## PRKAR1B – Protein kinase cAMP-dependent type I regulatory subunit beta, Macaca fascicularis

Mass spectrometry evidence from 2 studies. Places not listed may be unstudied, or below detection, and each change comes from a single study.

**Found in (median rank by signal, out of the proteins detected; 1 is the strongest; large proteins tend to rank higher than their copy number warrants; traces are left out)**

- cerebral cortex	rank 2400 of 5300 (1 study)
- spinal cord	rank 2400 of 5200 (1 study)

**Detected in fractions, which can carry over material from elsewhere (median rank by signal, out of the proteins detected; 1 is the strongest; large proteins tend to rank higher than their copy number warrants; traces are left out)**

- cerebral cortex, synaptosomes	rank 2300 of 7900 (1 study)